== Cyclo(Gly-Pro) ==

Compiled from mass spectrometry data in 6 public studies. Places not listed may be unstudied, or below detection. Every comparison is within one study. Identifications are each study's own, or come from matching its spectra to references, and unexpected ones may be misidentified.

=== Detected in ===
- blood plasma (Homo sapiens)	5 studies
- urine (Homo sapiens)	1 study

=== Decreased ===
- 4-day vegetarian diet vs habitual omnivorous diet, in urine of healthy omnivorous adult women: 1.8x (n=35)